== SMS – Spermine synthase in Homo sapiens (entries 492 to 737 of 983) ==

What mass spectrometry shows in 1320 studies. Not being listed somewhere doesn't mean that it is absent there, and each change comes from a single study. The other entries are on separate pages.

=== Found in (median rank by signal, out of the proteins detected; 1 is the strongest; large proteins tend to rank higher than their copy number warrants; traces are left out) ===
• breast [no. 1700 of 6600 (2 studies, 1600 to 1700)]
• C1R cells [no. 980 of 2200 (1 study)]
• Hs 578T cells [no. 1600 of 5600 (2 studies, 1500 to 1600)]
• SK-N-SH cells [no. 1200 of 3300 (1 study)]
• KARPAS-45 cells [no. 1200 of 3400 (1 study)]
• myoblasts [no. 1100 of 2700 (2 studies, 860 to 1300)]
• CaOV3 cells [no. 1500 of 5000 (1 study)]
• iPSC-derived astrocytes [no. 1700 of 6800 (4 studies, 1300 to 4000)]
• DLD-1 cells [no. 1400 of 4200 (8 studies, middle half 1100 to 1700)]
• high-grade glioma [no. 1400 of 4600 (1 study)]
• lung [no. 1500 of 5300 (6 studies, 1000 to 2100)]
• SW1710 cells [no. 1100 of 2500 (1 study)]
• dental pulp stem cells [no. 1400 of 4400 (1 study)]
• VL-17A cells [no. 1700 of 6100 (1 study)]
• T47D cells [no. 1400 of 4300 (8 studies, middle half 1200 to 1700)]
• follicular fluid [no. 670 of 980 (1 study)]
• pancreatic β-like cell spheroids [no. 1000 of 2400 (1 study)]
• monocyte-derived mature dendritic cells (Homo sapiens with Human alphaherpesvirus 1) [no. 1300 of 3900 (1 study)]
• PEER cells [no. 1200 of 3400 (1 study)]
• WaGa cells (Homo sapiens with Merkel cell polyomavirus) [no. 1400 of 4200 (1 study)]
• umbilical vein endothelial cells [no. 1600 of 5600 (4 studies, 560 to 1900)]
• cardiac fibroblasts [no. 1200 of 3200 (2 studies, 990 to 1400)]
• 3D intestinal model [no. 710 of 1100 (1 study)]
• brown adipocytes [no. 1200 of 3100 (1 study)]
• NBL-S cells [no. 1300 of 3900 (1 study)]
• monocyte-derived mature dendritic cells [no. 1300 of 3900 (1 study)]
• frontal cortex [no. 1300 of 3700 (4 studies, 940 to 2200)]
• platelets [no. 1300 of 3300 (6 studies, 750 to 1800)]
• AGS cells [no. 1600 of 5300 (3 studies, 1400 to 2000)]
• lung tumor [no. 1500 of 4700 (5 studies, 850 to 2600)]
• 293T cells [no. 1600 of 5400 (2 studies, 1400 to 1800)]
• AML cells [no. 1700 of 5800 (4 studies, 1300 to 2900)]
• myoblasts (Homo sapiens with Zika virus) [no. 1300 of 3300 (1 study)]
• amniotic fluid cells [no. 1100 of 2700 (1 study)]
• bone marrow mesenchymal stromal cells [no. 1700 of 5800 (1 study)]
• MKN cells [no. 1000 of 2200 (1 study)]
• OCI-AML3 cells [no. 1400 of 4300 (3 studies, 1400 to 2000)]
• OPM-2 cells [no. 2000 of 8100 (1 study)]
• fibroblasts (Homo sapiens with Murine respirovirus) [no. 1900 of 7300 (1 study)]
• HFE cells [no. 900 of 1700 (1 study)]
• CD34+ hematopoietic stem/progenitor cells [no. 1800 of 7000 (1 study)]
• SCC13 cells [no. 1500 of 4400 (1 study)]
• MV4-11 cells [no. 1800 of 6300 (6 studies, 1500 to 3600)]
• placental villi (Homo sapiens with Zika virus) [no. 1300 of 3200 (1 study)]
• B-ALL cells [no. 950 of 1800 (1 study)]
• HCT-15 cells [no. 1700 of 5900 (2 studies, 1500 to 1900)]
• Hs68 cells [no. 760 of 1200 (1 study)]
• CD34+ bone marrow cells [no. 1400 of 4100 (1 study)]
• OCI-AML5 cells [no. 1700 of 5900 (1 study)]
• tear fluid and conjunctival cells [no. 740 of 1100 (1 study)]
• monocyte-derived mature dendritic cells (Homo sapiens with Human alphaherpesvirus 2) [no. 1400 of 3900 (1 study)]
• Huh7 cells (Homo sapiens with MERS coronavirus) [no. 1900 of 6900 (1 study)]
• T24 cells [no. 1700 of 5700 (3 studies, 1100 to 2000)]
• menstrual blood-derived mesenchymal stem cells [no. 810 of 1300 (1 study)]
• iPSC-derived neural stem cells (Homo sapiens with Zika virus) [no. 880 of 1500 (1 study)]
• astrocytes (Homo sapiens with Severe acute respiratory syndrome coronavirus 2) [no. 1700 of 5600 (1 study)]
• SW48 cells [no. 1300 of 3400 (1 study)]
• HepG2 cells [no. 1800 of 6000 (20 studies, middle half 1200 to 2300)]
• BE(2)-C cells [no. 1700 of 5400 (2 studies, 640 to 2700)]
• MDA-MB-436 cells [no. 930 of 1600 (1 study)]
• brainstem [no. 1500 of 4000 (1 study)]
• skin organoid epidermis [no. 1900 of 7100 (1 study)]
• MOLT-16 cells [no. 1300 of 3400 (1 study)]
• imBMEP-A cells [no. 1400 of 3500 (1 study)]
• anterior lens capsule [no. 1700 of 5500 (1 study)]
• temporal cortex [no. 1600 of 4800 (2 studies)]
• iPSC-derived midbrain progenitor cells [no. 1900 of 6700 (1 study)]
• seminal vesicle [no. 990 of 1800 (1 study)]
• retina [no. 1500 of 4100 (2 studies, 1200 to 1700)]
• mature monocyte-derived dendritic cells (Homo sapiens with human herpesvirus 2) [no. 1400 of 3800 (1 study)]
• thoracic aorta [no. 1900 of 6800 (1 study)]
• CD4+ T cells [no. 1700 of 5300 (2 studies, 1500 to 1900)]
• ileum [no. 1400 of 3500 (1 study)]
• pancreatic tumor [no. 1700 of 5100 (4 studies, 880 to 1800)]
• induced hepatocytes [no. 1800 of 5900 (1 study)]
• SK-N-SH cells (Homo sapiens with Severe acute respiratory syndrome coronavirus 2) [no. 1600 of 4600 (1 study)]
• RD cells [no. 2100 of 7700 (2 studies, 2000 to 2100)]
• glioblastoma tumor [no. 1300 of 3100 (1 study)]
• endometrial stromal cells [no. 840 of 1300 (1 study)]
• vertebra [no. 1800 of 5700 (1 study)]
• placental villi [no. 1300 of 3200 (1 study)]
• MDA-MB-435 cells [no. 1100 of 2000 (1 study)]
• parietal cortex [no. 1400 of 3700 (1 study)]
• OE19 cells [no. 1400 of 3200 (1 study)]
• peripheral blood mononuclear cells [no. 1900 of 6100 (4 studies, 1200 to 2400)]
• RD cells (Homo sapiens with Enterovirus A71) [no. 1200 of 2600 (1 study)]
• brain microvascular endothelial cells [no. 1700 of 4900 (5 studies, 1200 to 2400)]
• liver spheroids [no. 1900 of 5900 (1 study)]
• pancreatic islets [no. 1600 of 4700 (3 studies, 1600 to 3500)]
• astrocytes (Homo sapiens with Human immunodeficiency virus 1 with Severe acute respiratory syndrome coronavirus 2) [no. 1800 of 5600 (1 study)]
• A2780 cells [no. 2100 of 7300 (3 studies, 1500 to 3000)]
• PeTa cells [no. 1500 of 3700 (1 study)]
• PNT1A cells [no. 1800 of 5300 (1 study)]
• bone marrow leukemic blasts [no. 1100 of 2200 (1 study)]
• NUGC cells [no. 1200 of 2200 (1 study)]
• NIH:OVCAR-3 cells [no. 1700 of 4900 (1 study)]
• left ventricle myocardium [no. 1300 of 2700 (1 study)]
• Ishikawa cells [no. 1800 of 5400 (2 studies, 1600 to 2000)]
• CD8+ T cell clones [no. 1300 of 2800 (1 study)]
• olfactory bulb [no. 1300 of 3000 (2 studies, 1200 to 1500)]
• 451Lu cells [no. 1500 of 4000 (1 study)]
• thymus [no. 1400 of 3100 (1 study)]
• HFFF2 cells [no. 2000 of 6700 (1 study)]
• AML blasts [no. 1900 of 5800 (2 studies, 1600 to 2200)]
• adrenal medulla [no. 1200 of 2400 (1 study)]
• ocular surface [no. 1000 of 1600 (1 study)]
• HepAD38 cells [no. 1700 of 4400 (1 study)]
• MAST109 cells [no. 2300 of 8700 (1 study)]
• visceral adipose tissue [no. 990 of 1600 (1 study)]
• pluripotent stem cell-derived neurons [no. 1600 of 4100 (1 study)]
• metastatic tumor [no. 1100 of 2100 (1 study)]
• paraganglioma [no. 1500 of 3500 (1 study)]
• iPSC-derived neural stem cells [no. 970 of 1500 (1 study)]
• skin fibroblasts [no. 1600 of 4100 (9 studies, middle half 1200 to 1800)]
• Burkitt lymphoma tumor [no. 1800 of 4900 (1 study)]
• heart left ventricle [no. 1600 of 4300 (4 studies, 620 to 3600)]
• differentiated neurons [no. 1400 of 3200 (1 study)]
• iPSC-derived neural stem cells (Homo sapiens with Dengue virus) [no. 980 of 1500 (1 study)]
• tumor interstitial fluid [no. 1200 of 2200 (1 study)]
• iPSC-derived cardioids [no. 1700 of 4600 (1 study)]
• bone marrow reticulocytes [no. 1100 of 1700 (1 study)]
• KCNR cells [no. 2400 of 8700 (1 study)]
• neutrophils [no. 1500 of 3200 (3 studies, 1400 to 1800)]
• acute myeloid leukemia cells [no. 1700 of 4300 (1 study)]
• RT-112 cells [no. 1300 of 2600 (2 studies, 1000 to 1600)]
• peripheral blood leukemia cells [no. 1900 of 5600 (3 studies, 1900 to 2200)]
• mitral valve [no. 1400 of 3000 (1 study)]
• ascending colon [no. 1200 of 2300 (1 study)]
• air-liquid interface bronchial epithelial cultures (Homo sapiens with Rhinovirus C) [no. 1100 of 1900 (1 study)]
• ML-2 cells [no. 2000 of 5800 (1 study)]
• LP-1 cells [no. 2400 of 8100 (1 study)]
• Ramos cells [no. 1800 of 4500 (5 studies, 850 to 2000)]
• urinary bladder [no. 1800 of 4600 (1 study)]
• hepatic progenitor cells [no. 1500 of 3400 (1 study)]
• Mast97 cells [no. 2500 of 8700 (1 study)]
• meibomian gland carcinoma cells [no. 1600 of 3800 (1 study)]
• glioblastoma primary cells [no. 1500 of 3200 (1 study)]
• LN-18 cells [no. 1300 of 2300 (1 study)]
• blood neutrophils [no. 1600 of 3800 (9 studies, middle half 1200 to 1900)]
• bone marrow plasma cells [no. 2000 of 5900 (1 study)]
• K029A cells [no. 2200 of 6600 (1 study)]
• right ventricle myocardium [no. 1400 of 2600 (1 study)]
• SaOS-2 cells [no. 2200 of 7000 (1 study)]
• Huh7 cells (Homo sapiens with Severe acute respiratory syndrome coronavirus 2) [no. 2100 of 5900 (2 studies, 1700 to 2400)]
• brain [no. 1900 of 4900 (4 studies, 1200 to 3000)]
• activated CD4+ T cells [no. 1600 of 3400 (1 study)]
• interventricular septum [no. 2000 of 5400 (1 study)]
• femoral artery [no. 1600 of 3600 (1 study)]
• BJ fibroblasts [no. 1400 of 2500 (1 study)]
• pleura [no. 2000 of 5500 (1 study)]
• pancreas [no. 2100 of 6200 (3 studies, 1500 to 3000)]
• NCI-H660 cells [no. 2600 of 9500 (1 study)]
• NCI-H23 cells [no. 2000 of 5400 (2 studies, 1600 to 2500)]
• carotid atherosclerotic plaque [no. 1500 of 3000 (2 studies, 840 to 2200)]
• kidney tubules [no. 1900 of 5000 (1 study)]
• HFFF2 cells (Homo sapiens with Human betaherpesvirus 5) [no. 2300 of 6800 (1 study)]
• SeAx cells [no. 1600 of 3500 (1 study)]
• BxPC-3 cells [no. 1600 of 3300 (3 studies, 1100 to 1600)]
• 22Rv1 cells [no. 2000 of 5100 (7 studies, 1200 to 2400)]
• cortical neurons [no. 1300 of 2200 (1 study)]
• epidermal keratinocytes [no. 1400 of 2600 (2 studies, 430 to 2300)]
• left ventricle [no. 2000 of 5000 (5 studies, 1300 to 2600)]
• colorectal tumor [no. 1800 of 4000 (5 studies, 1100 to 3400)]
• MUTZ-3 cells [no. 1800 of 4200 (1 study)]
• pelvis [no. 2000 of 5400 (1 study)]
• CA1 region of hippocampus [no. 2000 of 5300 (1 study)]
• skeletal muscle fibers [no. 1400 of 2400 (3 studies, 1100 to 2100)]
• uterine fluid [no. 1400 of 2400 (1 study)]
• memory T cells [no. 2100 of 5500 (1 study)]
• KM12 cells [no. 2100 of 5500 (2 studies, 1900 to 2300)]
• regulatory T cells [no. 1600 of 3100 (1 study)]
• skin mast cells [no. 1500 of 2900 (1 study)]
• premotor cortex [no. 1700 of 3700 (1 study)]
• cerebral cortex [no. 2100 of 5500 (5 studies, 1800 to 2500)]
• skeletal muscle [no. 1500 of 2700 (5 studies, 1200 to 1800)]
• hematopoietic stem cells [no. 1700 of 3500 (1 study)]
• podocytes [no. 1400 of 2400 (1 study)]
• hepatocyte-like cells [no. 1600 of 3300 (1 study)]
• adipose tissue mast cells [no. 1600 of 3000 (1 study)]
• colorectal adenoma [no. 2100 of 5200 (2 studies, 1800 to 2300)]
• MM.1S cells [no. 2200 of 5600 (8 studies, middle half 1800 to 2500)]
• THP-1 cells [no. 2200 of 5900 (12 studies, middle half 1600 to 2500)]
• bile duct [no. 2000 of 4600 (1 study)]
• ERα-CALUX cells [no. 2000 of 4700 (1 study)]
• colon mucosa [no. 1800 of 3700 (4 studies, 1100 to 2800)]
• peripheral blood leukocytes [no. 1800 of 4100 (1 study)]
• MEG-01 cells [no. 2500 of 7300 (2 studies, 1300 to 3700)]
• peripheral blood AML blasts [no. 2200 of 5500 (1 study)]
• T2 cells [no. 2000 of 4700 (1 study)]
• JeKo-1 cells [no. 2200 of 5500 (1 study)]
• thyroid [no. 1400 of 2100 (2 studies, 1300 to 1400)]
• lung adenocarcinoma cells [no. 2500 of 7100 (2 studies, 2000 to 3000)]
• colon [no. 2000 of 4400 (6 studies, 1100 to 2200)]
• induced regulatory T cells [no. 1800 of 3500 (1 study)]
• MOLM-13 cells [no. 2600 of 7600 (2 studies, 1800 to 3400)]
• subcutaneous adipose tissue [no. 1900 of 3900 (1 study)]
• RH36 cells [no. 2000 of 4300 (1 study)]
• T cells [no. 1900 of 3900 (6 studies, 980 to 2400)]
• nasal epithelium ALI culture [no. 2000 of 4300 (1 study)]
• HepaRG cells [no. 1300 of 1900 (2 studies, 1300 to 1400)]
• skull [no. 2200 of 5100 (1 study)]
• cytotrophoblast progenitor cells [no. 1600 of 2900 (1 study)]
• head and neck squamous cell carcinoma tumor [no. 2900 of 9200 (1 study)]
• KMS-34 cells [no. 2100 of 4700 (1 study)]
• middle temporal gyrus [no. 1700 of 3200 (1 study)]
• HSMM-C3 cells [no. 2000 of 4100 (1 study)]
• trophectoderm stem cells [no. 1700 of 3000 (1 study)]
• bone marrow stromal stem cells [no. 1900 of 3700 (1 study)]
• oral squamous cell carcinoma [no. 2100 of 4600 (1 study)]
• nasal epithelium ALI culture (Homo sapiens with Severe acute respiratory syndrome coronavirus 2) [no. 2000 of 4300 (1 study)]
• SW480 and SW620 cells [no. 1900 of 3700 (1 study)]
• nasal mucosa [no. 1900 of 4000 (1 study)]
• monocytes [no. 1700 of 3000 (3 studies, 1400 to 1900)]
• aortic valve [no. 1900 of 3800 (1 study)]
• TEX cells [no. 2600 of 6800 (1 study)]
• JJN-3 cells [no. 2900 of 8400 (1 study)]
• sensorimotor cortex [no. 1800 of 3200 (1 study)]
• hTERT-BJ-5ta fibroblasts [no. 1500 of 2300 (1 study)]
• tumor-associated macrophages [no. 2200 of 4700 (2 studies, 730 to 3600)]
• temporal lobe [no. 1900 of 3800 (1 study)]
• PC-3 and PC-3M cells [no. 1600 of 2600 (1 study)]
• entorhinal cortex [no. 2200 of 4800 (1 study)]
• Purkinje cells [no. 1900 of 3400 (1 study)]
• pancreatic tumor epithelium [no. 1800 of 3200 (1 study)]
• esophagus [no. 2500 of 5900 (2 studies, 2200 to 2800)]
• primary hepatocytes [no. 2300 of 4900 (3 studies, 880 to 3000)]
• AMO-1 cells [no. 2000 of 3900 (2 studies, 1800 to 2300)]
• myocardium [no. 1700 of 2800 (1 study)]
• spleen [no. 1900 of 3200 (1 study)]
• CD4+ CAR-T cells [no. 2300 of 5100 (1 study)]
• perirhinal cortex [no. 2300 of 4900 (1 study)]
• liver [no. 2300 of 4800 (17 studies, middle half 2000 to 2400)]
• chronic lymphocytic leukemia cells [no. 1900 of 3400 (2 studies, 1700 to 2200)]
• hepatocyte spheroids [no. 1900 of 3400 (2 studies, 1800 to 2000)]
• vertebra bone marrow [no. 2500 of 5400 (1 study)]
• skin [no. 2300 of 5000 (4 studies, 2100 to 3300)]
• endometrium [no. 2100 of 4000 (1 study)]
• iris [no. 1800 of 2800 (1 study)]
• hippocampus [no. 2200 of 4200 (3 studies, 1500 to 2300)]
• THP-1 cells (Homo sapiens with Semliki Forest virus) [no. 2300 of 4900 (1 study)]
• cortical plate [no. 1700 of 2600 (1 study)]
• conventional CD4+ T cells [no. 1900 of 3000 (1 study)]
• OV81.2 cells [no. 2900 of 7200 (1 study)]
• Expi293F cells [no. 2000 of 3400 (1 study)]
• RERF-LC-KJ cells [no. 2000 of 3300 (1 study)]
• THP-1 cells (Homo sapiens with Mycobacterium marinum) [no. 1900 of 3100 (1 study)]